== Os08g0562500 (AER) in Oryza sativa [A0A0P0XIY9] ==

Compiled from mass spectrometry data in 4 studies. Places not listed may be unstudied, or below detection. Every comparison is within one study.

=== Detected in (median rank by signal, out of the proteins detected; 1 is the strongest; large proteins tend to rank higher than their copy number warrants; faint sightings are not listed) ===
- shoot  #360 of 4300 (1 study)
- shoot (Oryza sativa with Rhizoctonia solani)  #390 of 4300 (1 study)
- seedling  #2000 of 4200 (1 study)
- leaf  #2700 of 7700 (2 studies, 1500 to 4000)

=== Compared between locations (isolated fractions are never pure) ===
- Oryza sativa; seed vs leaf: 1.8× lower (n=3)